SLC38A10 Solute carrier family 38 member 10 in Sus scrofa [A0A287A4P0]

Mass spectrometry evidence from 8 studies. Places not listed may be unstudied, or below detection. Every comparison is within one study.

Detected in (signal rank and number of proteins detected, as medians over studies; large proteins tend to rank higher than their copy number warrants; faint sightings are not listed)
  anterior pituitary cells; #1400 of 6400 (1 study)
  endometrium; #2200 of 5100 (1 study)
  granulosa cells; #2200 of 4300 (1 study)
  pancreas; #3300 of 6500 (2 studies, 3100 to 3500)
  pituitary gland; #3900 of 6400 (1 study)
  pancreatic ductal organoids; #5700 of 8300 (1 study)

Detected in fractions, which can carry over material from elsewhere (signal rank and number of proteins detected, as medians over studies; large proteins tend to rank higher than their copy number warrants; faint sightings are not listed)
  gastric parietal cells, stimulation-associated vesicles; #460 of 2400 (1 study)